**Zymomonas mobilis plsX – Phosphate acyltransferase**

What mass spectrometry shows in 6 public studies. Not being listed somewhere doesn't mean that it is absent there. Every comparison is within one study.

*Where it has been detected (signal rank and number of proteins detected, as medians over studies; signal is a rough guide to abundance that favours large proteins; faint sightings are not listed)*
  cultured cells  no. 740 of 1500 (6 studies, 610 to 880)

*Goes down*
  cellobiose-adapted growth vs glucose growth — cell pellets of Zymomonas mobilis ZM4 expressing Caulobacter crescentus glycosyl hydrolase GH3 — 1.7-fold (n=3)
  cellobiose-adapted growth vs glucose growth — extracellular fraction (culture supernatant) of Zymomonas mobilis ZM4 expressing Caulobacter crescentus glycosyl hydrolase GH3 — 2-fold (n=3)
  aerobic vs anaerobic growth, rich medium, stationary phase — Zymomonas mobilis ZM4 cells grown in rich medium with glucose — 2-fold (n=3)